## RPP2D, Large ribosomal subunit protein P2w, Arabidopsis thaliana

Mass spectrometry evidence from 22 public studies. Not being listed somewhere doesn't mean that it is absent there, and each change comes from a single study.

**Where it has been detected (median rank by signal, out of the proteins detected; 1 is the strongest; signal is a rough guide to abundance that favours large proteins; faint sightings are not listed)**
root [no. 970 of 6200 (2 studies, 690 to 1200)]
shoot [no. 1600 of 5200 (2 studies, 920 to 2200)]
seedling [no. 1700 of 4500 (12 studies, middle half 1200 to 1900)]
whole plant [no. 2000 of 4300 (3 studies, 1600 to 2600)]
leaf [no. 2400 of 3800 (2 studies, 2200 to 2600)]
seed [no. 4300 of 7800 (1 study)]

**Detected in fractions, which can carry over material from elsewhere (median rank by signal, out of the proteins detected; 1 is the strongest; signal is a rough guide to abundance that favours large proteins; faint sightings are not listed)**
seed, monosomes [no. 840 of 6300 (1 study)]

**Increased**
seeds of Arabidopsis thaliana Col-0; 48 h vs 26 h after imbibition: 4.3x (n=3)
3-day-old Arabidopsis thaliana seedlings; bpg2-2 mutant vs wild type: 1.6x (n=3)
3-day-old Arabidopsis thaliana seedlings; bpg2 mutant with heterozygous uS10c deletion vs wild type: 1.5x (n=3)

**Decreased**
seeds of Arabidopsis thaliana accession Cvi-0 vs seeds of Arabidopsis thaliana accession Col-0; Cvi-0 vs Col-0, imbibed seeds, monosomal fraction: 15x (n=3)
rof1 rof2 double mutant Arabidopsis thaliana seedlings vs wild-type Arabidopsis thaliana seedlings; rof1 rof2 double mutant vs wild type, both at 22 °C: quantified only in WT control (n=3)
rof2 mutant Arabidopsis thaliana seedlings vs wild-type Arabidopsis thaliana seedlings; rof2 mutant vs wild type, both after heat acclimation at 37 °C: quantified only in WT heat (n=3)
whole Arabidopsis thaliana plants; var1-1 mutant vs wild type, at 22 °C: 2.6x (n=3)